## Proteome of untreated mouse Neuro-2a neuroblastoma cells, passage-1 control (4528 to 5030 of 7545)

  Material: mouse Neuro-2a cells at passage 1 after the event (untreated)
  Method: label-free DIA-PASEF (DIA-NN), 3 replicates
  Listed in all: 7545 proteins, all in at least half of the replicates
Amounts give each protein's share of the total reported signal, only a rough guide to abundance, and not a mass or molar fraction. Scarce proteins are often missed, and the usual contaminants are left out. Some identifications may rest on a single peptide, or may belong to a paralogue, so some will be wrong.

| symbol | share (ppm) | seen in |
| --- | --- | --- |
| Tvp23b | 27 | 3/3 |
| Cdk7 | 27 | 3/3 |
| Cog7 | 27 | 3/3 |
| Scg5 | 27 | 3/3 |
| Q8C5K5 | 27 | 3/3 |
| Keap1 | 27 | 3/3 |
| Acad10 | 27 | 3/3 |
| Vps41 | 27 | 3/3 |
| Clk1/Clk4 | 27 | 3/3 |
| Asb3 | 27 | 3/3 |
| Pole2 | 27 | 3/3 |
| Ube2h | 27 | 3/3 |
| Fbxo25 | 27 | 3/3 |
| Med17 | 27 | 3/3 |
| Tubgcp3 | 27 | 3/3 |
| Ankfy1 | 27 | 3/3 |
| Suv39h2 | 27 | 3/3 |
| Scrn2 | 27 | 3/3 |
| Pold2 | 27 | 3/3 |
| Cactin | 27 | 3/3 |
| Ints4 | 27 | 3/3 |
| Mad2l1bp | 27 | 3/3 |
| Vps4a | 27 | 3/3 |
| Stxbp2 | 27 | 3/3 |
| Haus1 | 27 | 3/3 |
| Arhgap17 | 27 | 3/3 |
| Ccdc117 | 27 | 3/3 |
| Rpp40 | 27 | 3/3 |
| Ttc27 | 27 | 3/3 |
| Lmbrd1 | 27 | 3/3 |
| Prkar2b | 27 | 3/3 |
| Sap30bp | 27 | 3/3 |
| Prrc2b | 27 | 3/3 |
| Zswim8 | 27 | 3/3 |
| Phrf1 | 27 | 3/3 |
| Commd5 | 27 | 3/3 |
| Usp16 | 27 | 3/3 |
| Mis12 | 27 | 3/3 |
| Sgtb | 26 | 3/3 |
| Bend3 | 26 | 3/3 |
| Mob4 | 26 | 3/3 |
| Ess2 | 26 | 3/3 |
| Mms19 | 26 | 3/3 |
| Btaf1 | 26 | 3/3 |
| Pofut2 | 26 | 3/3 |
| Q5XFZ0 | 26 | 3/3 |
| Exosc3 | 26 | 3/3 |
| Inip | 26 | 3/3 |
| Diaph3 | 26 | 3/3 |
| Mib1 | 26 | 3/3 |
| Bltp1 | 26 | 3/3 |
| Mgrn1 | 26 | 3/3 |
| Gnl1 | 26 | 3/3 |
| Eif4g3 | 26 | 3/3 |
| Ckap2l | 26 | 3/3 |
| Polr3d | 26 | 3/3 |
| Sh3pxd2b | 26 | 3/3 |
| Sap30l | 26 | 3/3 |
| Gga2 | 26 | 3/3 |
| Polr3f | 26 | 3/3 |
| Psmg2 | 26 | 3/3 |
| Ccdc59 | 26 | 3/3 |
| Slc36a1 | 26 | 3/3 |
| Luzp1 | 26 | 3/3 |
| Dnttip1 | 26 | 3/3 |
| Ubtf | 26 | 3/3 |
| Prkcd | 26 | 3/3 |
| Daglb | 26 | 3/3 |
| Taf6l | 26 | 3/3 |
| Znf143 | 26 | 3/3 |
| Dctpp1 | 26 | 3/3 |
| Anapc16 | 26 | 3/3 |
| Thg1l | 26 | 3/3 |
| Vkorc1l1 | 26 | 3/3 |
| Smarca2 | 26 | 3/3 |
| Optn | 26 | 3/3 |
| Kiaa1549 | 26 | 3/3 |
| Trmt61a | 26 | 3/3 |
| Commd1 | 26 | 3/3 |
| Pick1 | 26 | 3/3 |
| Trappc2l | 26 | 3/3 |
| Raph1 | 26 | 3/3 |
| Cd81 | 26 | 3/3 |
| Gorasp1 | 26 | 3/3 |
| Slc35a5 | 26 | 3/3 |
| Yrdc | 26 | 3/3 |
| Dynlt1 | 26 | 3/3 |
| Rprd1a | 26 | 3/3 |
| Sdc1 | 26 | 3/3 |
| Rb1cc1 | 26 | 3/3 |
| Nudt3 | 26 | 3/3 |
| Myo9b | 26 | 3/3 |
| Pxk | 26 | 3/3 |
| Polr3a | 26 | 3/3 |
| Nudt9 | 26 | 3/3 |
| Sema4d | 26 | 3/3 |
| Dock11 | 26 | 3/3 |
| Pml | 26 | 3/3 |
| Unc119b/Unc119 | 26 | 3/3 |
| Dph5 | 26 | 3/3 |
| Taf7 | 26 | 3/3 |
| Ppt2 | 26 | 3/3 |
| Vps53 | 26 | 3/3 |
| Gstm5 | 26 | 3/3 |
| Tmem126b | 26 | 3/3 |
| Prmt3 | 26 | 3/3 |
| Nsmce4a | 26 | 3/3 |
| Hacd2 | 26 | 3/3 |
| Mtrr | 26 | 3/3 |
| Med10 | 26 | 3/3 |
| Pde5a | 26 | 3/3 |
| Pias2 | 26 | 3/3 |
| Zfp202 | 26 | 3/3 |
| Toe1 | 26 | 3/3 |
| Slc29a2 | 26 | 3/3 |
| Hoxc10 | 26 | 3/3 |
| Cers4 | 26 | 3/3 |
| Mical2 | 26 | 3/3 |
| Rps6kc1 | 26 | 3/3 |
| Wdr91 | 26 | 3/3 |
| Irgm1 | 26 | 3/3 |
| Ncoa4 | 26 | 3/3 |
| Atg9a | 26 | 3/3 |
| Usp12/Usp46 | 26 | 3/3 |
| Patl1 | 26 | 3/3 |
| Riok1 | 26 | 3/3 |
| Ctdnep1 | 26 | 3/3 |
| Bin2 | 26 | 3/3 |
| Rtf2 | 26 | 3/3 |
| Kif5a | 26 | 3/3 |
| Egfr | 26 | 3/3 |
| Nxt1/Nxt2 | 26 | 3/3 |
| Kat5 | 26 | 3/3 |
| Myh1/Myh4/Myh2 | 26 | 3/3 |
| Usp4 | 26 | 3/3 |
| Trappc11 | 26 | 3/3 |
| Nectin2 | 26 | 3/3 |
| Stk25 | 26 | 3/3 |
| Gorab | 26 | 3/3 |
| Ubl3 | 26 | 3/3 |
| Lsm1 | 26 | 3/3 |
| Myo19 | 25 | 3/3 |
| Snx17 | 25 | 3/3 |
| Pip4k2a/Pip4k2b | 25 | 3/3 |
| Nck2 | 25 | 3/3 |
| Exoc5 | 25 | 3/3 |
| Rfx1/Rfx3/Rfx2 | 25 | 3/3 |
| Ehbp1 | 25 | 3/3 |
| Rnf187 | 25 | 3/3 |
| Ccna2 | 25 | 3/3 |
| Pcgf1 | 25 | 3/3 |
| Atpaf1 | 25 | 3/3 |
| Tmeff1 | 25 | 3/3 |
| Commd8 | 25 | 3/3 |
| Abhd14a | 25 | 3/3 |
| Nxn | 25 | 3/3 |
| Nsun6 | 25 | 3/3 |
| Scaf1 | 25 | 3/3 |
| Spred1 | 25 | 3/3 |
| Uvrag | 25 | 3/3 |
| Sh2b1 | 25 | 3/3 |
| Ttyh2 | 25 | 3/3 |
| Ehd3/Ehd4 | 25 | 3/3 |
| Uba5 | 25 | 3/3 |
| Spryd3 | 25 | 3/3 |
| Chd3 | 25 | 3/3 |
| Paox | 25 | 3/3 |
| Carm1 | 25 | 3/3 |
| Ltn1 | 25 | 3/3 |
| Xpc | 25 | 3/3 |
| Naf1 | 25 | 3/3 |
| Dtnb | 25 | 3/3 |
| Bbs7 | 25 | 3/3 |
| Bcl10 | 25 | 3/3 |
| Erc2 | 25 | 3/3 |
| Krtcap2 | 25 | 3/3 |
| Cbl | 25 | 3/3 |
| Ino80b | 25 | 3/3 |
| Vps16 | 25 | 3/3 |
| Ubtd2 | 25 | 3/3 |
| St18 | 25 | 3/3 |
| Slc9a1 | 25 | 3/3 |
| Snx11 | 25 | 3/3 |
| Dnajc18 | 25 | 3/3 |
| FRRS1 | 25 | 3/3 |
| Cmas | 25 | 3/3 |
| Ipo9 | 25 | 3/3 |
| Phf20 | 25 | 3/3 |
| Eif2ak4 | 25 | 3/3 |
| Tmlhe | 25 | 3/3 |
| Ilvbl | 25 | 3/3 |
| Nhlrc2 | 25 | 3/3 |
| Nelfcd | 25 | 3/3 |
| N4bp2 | 25 | 3/3 |
| Znf281 | 25 | 3/3 |
| Antkmt | 25 | 3/3 |
| Agfg2 | 25 | 3/3 |
| Pigb | 25 | 3/3 |
| Map1lc3a | 25 | 3/3 |
| Dhx9 | 25 | 2/3 |
| Taok3 | 25 | 3/3 |
| Trmu | 25 | 3/3 |
| Cdc123 | 25 | 3/3 |
| Tfb2m | 25 | 3/3 |
| Nsd3 | 25 | 3/3 |
| Nmnat1 | 25 | 3/3 |
| Shprh | 25 | 3/3 |
| Lrrcc1 | 25 | 3/3 |
| Taf8 | 25 | 3/3 |
| Smad2 | 25 | 3/3 |
| Map2k4 | 25 | 3/3 |
| Blvra | 25 | 3/3 |
| Ube2s | 25 | 3/3 |
| Bag5 | 25 | 3/3 |
| Chpf | 25 | 3/3 |
| Psen1/Psen2 | 25 | 3/3 |
| Birc5 | 25 | 3/3 |
| Neurl4 | 25 | 3/3 |
| Ofd1 | 25 | 3/3 |
| Top3b | 25 | 3/3 |
| B3galnt1 | 25 | 3/3 |
| Ifrd1 | 25 | 3/3 |
| Wdr26 | 25 | 3/3 |
| Fam204a | 25 | 3/3 |
| Psmb10 | 25 | 3/3 |
| Dis3l2 | 25 | 3/3 |
| Ttn | 25 | 3/3 |
| Nopchap1 | 25 | 3/3 |
| Rimoc1 | 25 | 3/3 |
| Itprid2 | 25 | 3/3 |
| Marchf5 | 25 | 3/3 |
| Arhgap23 | 25 | 3/3 |
| Jade3 | 25 | 3/3 |
| Zbtb14 | 25 | 3/3 |
| Nav1 | 25 | 3/3 |
| Pwwp2b | 25 | 3/3 |
| Mier1 | 25 | 3/3 |
| Ret | 25 | 3/3 |
| Mocs2 | 24 | 3/3 |
| Pex2 | 24 | 3/3 |
| Rnf11 | 24 | 3/3 |
| Polr3g | 24 | 3/3 |
| Katnb1 | 24 | 3/3 |
| Gnpat | 24 | 3/3 |
| Ascc1 | 24 | 3/3 |
| Zfyve27 | 24 | 3/3 |
| Mms22l | 24 | 3/3 |
| Sh3kbp1 | 24 | 3/3 |
| Tipin | 24 | 3/3 |
| Mpzl1 | 24 | 3/3 |
| Lsp1 | 24 | 3/3 |
| Herc1 | 24 | 3/3 |
| Znf24 | 24 | 3/3 |
| Itsn2 | 24 | 3/3 |
| Rmnd1 | 24 | 3/3 |
| Mroh1 | 24 | 3/3 |
| Ice2 | 24 | 3/3 |
| Ubr7 | 24 | 3/3 |
| Rbm45 | 24 | 3/3 |
| Cenpp | 24 | 3/3 |
| Riox1 | 24 | 3/3 |
| Fn3krp | 24 | 3/3 |
| Mettl13 | 24 | 3/3 |
| Helz | 24 | 3/3 |
| Cwf19l1 | 24 | 3/3 |
| Stx17 | 24 | 3/3 |
| Foxred2 | 24 | 3/3 |
| Vars2 | 24 | 3/3 |
| Pcmtd2 | 24 | 3/3 |
| Sec24a | 24 | 3/3 |
| Ahcyl2 | 24 | 3/3 |
| Ptgr2 | 24 | 3/3 |
| Wrap73 | 24 | 3/3 |
| Acyp2 | 24 | 3/3 |
| Parp8 | 24 | 3/3 |
| Wbp4 | 24 | 3/3 |
| Trim35 | 24 | 3/3 |
| Mea1 | 24 | 3/3 |
| Saal1 | 24 | 3/3 |
| Mier3 | 24 | 3/3 |
| Crtc2 | 24 | 3/3 |
| Mvb12a | 24 | 3/3 |
| Znf532 | 24 | 3/3 |
| Abhd17b/Abhd17a | 24 | 3/3 |
| Aebp1 | 24 | 3/3 |
| Ttk | 24 | 3/3 |
| Man2b1 | 24 | 3/3 |
| Numa1 | 24 | 3/3 |
| Itgb5 | 24 | 3/3 |
| Ttc17 | 24 | 3/3 |
| Dffa | 24 | 3/3 |
| Ptdss2 | 24 | 3/3 |
| Gipc1/Gipc3 | 24 | 3/3 |
| Mical1 | 24 | 3/3 |
| Stat1 | 24 | 3/3 |
| Gnas | 24 | 3/3 |
| Ppfia2 | 24 | 3/3 |
| Rnf25 | 24 | 3/3 |
| Hectd4 | 24 | 3/3 |
| Myorg | 24 | 3/3 |
| Repin1 | 24 | 3/3 |
| Arid4a | 24 | 3/3 |
| Dlgap5 | 24 | 3/3 |
| Tcaf1 | 24 | 3/3 |
| Ergic2 | 24 | 3/3 |
| Calcrl | 24 | 3/3 |
| Trim56 | 24 | 3/3 |
| Casp7 | 24 | 3/3 |
| Naa35 | 24 | 3/3 |
| Crlf3 | 24 | 3/3 |
| Gtse1 | 24 | 3/3 |
| Oxsm | 24 | 3/3 |
| B4galt3 | 24 | 3/3 |
| Atr | 24 | 3/3 |
| Numbl | 24 | 3/3 |
| Slc30a1 | 24 | 3/3 |
| Ythdc2 | 24 | 3/3 |
| Msl1 | 24 | 3/3 |
| Capn1 | 24 | 3/3 |
| Borcs8 | 24 | 3/3 |
| Fndc3b | 24 | 3/3 |
| Sos2/Sos1 | 24 | 3/3 |
| Ccdc186 | 24 | 3/3 |
| Zbtb40 | 24 | 3/3 |
| Sypl1 | 23 | 3/3 |
| Habp4 | 23 | 3/3 |
| Gata2 | 23 | 3/3 |
| Rbl2 | 23 | 3/3 |
| Anapc4 | 23 | 3/3 |
| Tom1l1 | 23 | 3/3 |
| Cinp | 23 | 3/3 |
| Fbxw8 | 23 | 3/3 |
| Aftph | 23 | 3/3 |
| Zcchc9 | 23 | 3/3 |
| Znf598 | 23 | 3/3 |
| Coro2b | 23 | 3/3 |
| Gla | 23 | 3/3 |
| Acad11 | 23 | 3/3 |
| Panx1 | 23 | 3/3 |
| Polr3e | 23 | 3/3 |
| Dr1 | 23 | 3/3 |
| Slc23a2 | 23 | 3/3 |
| Cdca2 | 23 | 3/3 |
| Znf346 | 23 | 3/3 |
| Thbs3 | 23 | 3/3 |
| Arhgap22 | 23 | 3/3 |
| Tsc2 | 23 | 3/3 |
| Cxxc1 | 23 | 3/3 |
| Gigyf1 | 23 | 3/3 |
| Rnf114 | 23 | 3/3 |
| Gins3 | 23 | 3/3 |
| Cdk2ap1 | 23 | 3/3 |
| Ankrd50 | 23 | 3/3 |
| Acot8 | 23 | 3/3 |
| Rrm2 | 23 | 3/3 |
| Ccdc174 | 23 | 3/3 |
| Znf385a | 23 | 3/3 |
| Adam19 | 23 | 3/3 |
| Plat | 23 | 3/3 |
| Zscan26 | 23 | 3/3 |
| Nubp1 | 23 | 3/3 |
| Flvcr1 | 23 | 3/3 |
| Clcn4 | 23 | 3/3 |
| Cntfr | 23 | 3/3 |
| Hmgcll1 | 23 | 3/3 |
| Vsig10 | 23 | 3/3 |
| Rbis | 23 | 3/3 |
| Lrrc41 | 23 | 3/3 |
| Ccz1 | 23 | 3/3 |
| Pam | 23 | 3/3 |
| Abcb1a | 23 | 3/3 |
| Lrig2/Lrig3 | 23 | 3/3 |
| 0610012G03Rik | 23 | 3/3 |
| Cdc42bpa | 23 | 3/3 |
| Sall3/Sall1/Sall2 | 23 | 3/3 |
| Dcp1a | 23 | 3/3 |
| Uaca | 23 | 3/3 |
| Mis18bp1 | 23 | 3/3 |
| Ppm1h | 23 | 3/3 |
| Chd2 | 23 | 3/3 |
| Ckb | 23 | 3/3 |
| Med11 | 23 | 3/3 |
| Alg14 | 23 | 3/3 |
| Brap | 23 | 3/3 |
| Vipas39 | 23 | 3/3 |
| Igfn1 | 23 | 3/3 |
| Cenph | 23 | 3/3 |
| Pex6 | 23 | 3/3 |
| Fut11 | 23 | 3/3 |
| Gprasp2 | 23 | 3/3 |
| Lrrc8a | 23 | 3/3 |
| Mtnd5 | 23 | 3/3 |
| Stn1 | 23 | 3/3 |
| Rraga | 23 | 3/3 |
| Naa30 | 23 | 3/3 |
| Stk4 | 23 | 3/3 |
| Tbc1d5 | 23 | 3/3 |
| Zfp444 | 23 | 3/3 |
| Nrbf2 | 23 | 3/3 |
| Dclk1 | 23 | 3/3 |
| Aptx | 23 | 3/3 |
| Sfmbt2 | 23 | 3/3 |
| Terf1 | 23 | 3/3 |
| Rft1 | 23 | 3/3 |
| Map4 | 23 | 3/3 |
| Il6st | 23 | 3/3 |
| Med18 | 23 | 3/3 |
| Uba6 | 23 | 3/3 |
| Mcm10 | 23 | 3/3 |
| Rasal2 | 23 | 3/3 |
| Lpgat1 | 23 | 3/3 |
| Naga | 23 | 3/3 |
| Eif4e2 | 23 | 3/3 |
| Gpc1 | 22 | 3/3 |
| Msantd3 | 22 | 3/3 |
| Sf1 | 22 | 3/3 |
| Usp42 | 22 | 3/3 |
| Pole | 22 | 3/3 |
| Rps6ka1 | 22 | 3/3 |
| Ino80c | 22 | 3/3 |
| Abl2 | 22 | 3/3 |
| Abcd1 | 22 | 3/3 |
| Jak3 | 22 | 3/3 |
| Melk | 22 | 3/3 |
| Ncoa7 | 22 | 3/3 |
| Nit1 | 22 | 3/3 |
| Syvn1 | 22 | 3/3 |
| Txnrd2 | 22 | 3/3 |
| Snx25 | 22 | 3/3 |
| Ric8b/Ric8a | 22 | 3/3 |
| Ano6 | 22 | 3/3 |
| Q8VE95 | 22 | 3/3 |
| Espl1 | 22 | 3/3 |
| Wdhd1 | 22 | 3/3 |
| Chchd2 | 22 | 3/3 |
| Cenpo | 22 | 3/3 |
| Ckmt1 | 22 | 3/3 |
| Akirin2 | 22 | 3/3 |
| Osbpl5 | 22 | 3/3 |
| Sort1 | 22 | 3/3 |
| Hsd17b8 | 22 | 3/3 |
| Tpcn1 | 22 | 3/3 |
| Myrip | 22 | 3/3 |
| Polr3c | 22 | 3/3 |
| Slc25a32 | 22 | 3/3 |
| Gamt | 22 | 3/3 |
| Txnrd3 | 22 | 3/3 |
| B3galt6 | 22 | 3/3 |
| Phactr4 | 22 | 3/3 |
| Pdcd2l | 22 | 3/3 |
| Lin37 | 22 | 3/3 |
| Pagr1a | 22 | 3/3 |
| Muc20 | 22 | 2/3 |
| Ints10 | 22 | 3/3 |
| Calcoco1 | 22 | 3/3 |
| Ampd3 | 22 | 3/3 |
| Auts2 | 22 | 3/3 |
| Gm50478 | 22 | 3/3 |
| Lix1 | 22 | 3/3 |
| Inpp5a | 22 | 3/3 |
| Cks1b | 22 | 3/3 |
| Tnrc6a | 22 | 3/3 |
| Il1rap | 22 | 3/3 |
| Adamts4 | 22 | 3/3 |
| Trip4 | 22 | 3/3 |
| Micu2 | 22 | 3/3 |
| Rabggta | 22 | 3/3 |
| Tor2a | 22 | 3/3 |
| Znf787 | 22 | 3/3 |
| Mlh1 | 22 | 3/3 |
| Slc7a6os | 22 | 3/3 |
| Trappc1 | 22 | 3/3 |
| Ino80 | 22 | 3/3 |
| Ciao2a | 22 | 3/3 |
| Efr3a | 22 | 3/3 |
| Adprs | 22 | 3/3 |
| Slc12a6 | 22 | 3/3 |
| Suds3 | 22 | 3/3 |
| Txndc11 | 22 | 3/3 |
| Lrch4 | 22 | 3/3 |
| Aplp1 | 22 | 3/3 |
| Ifi35 | 22 | 3/3 |
| Cpne1 | 22 | 3/3 |
| Ankrd26 | 22 | 3/3 |
| Zmiz2 | 22 | 3/3 |
| Zfp384 | 22 | 3/3 |
| Rptor | 22 | 3/3 |
| Ly75 | 22 | 3/3 |
| Znf414 | 22 | 3/3 |
| Prmt6 | 22 | 3/3 |
| Jun | 22 | 3/3 |
| Recql | 22 | 3/3 |
| Mob2 | 22 | 3/3 |
| Cntnap1 | 22 | 3/3 |
| Emilin1 | 22 | 3/3 |
| Bltp2 | 22 | 3/3 |
| Apeh | 22 | 3/3 |
| Reep6 | 22 | 3/3 |
| Rela | 22 | 3/3 |
| Trmt1 | 22 | 3/3 |
| Cog4 | 22 | 3/3 |
| Emsy | 22 | 3/3 |
| Tdg | 22 | 3/3 |